## Chlorocebus sabaeus GCLM (Glutamate-cysteine ligase modifier subunit)

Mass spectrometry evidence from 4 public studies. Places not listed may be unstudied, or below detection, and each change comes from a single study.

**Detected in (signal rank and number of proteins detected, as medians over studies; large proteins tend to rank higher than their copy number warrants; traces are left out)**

- COS-7 cells	#2000 of 7900 (1 study)
- Vero E6 cells (Chlorocebus sabaeus with Severe acute respiratory syndrome coronavirus 2)	#2000 of 4400 (3 studies, 1600 to 2700)
- Vero E6 cells	#2400 of 5100 (2 studies, 1500 to 3300)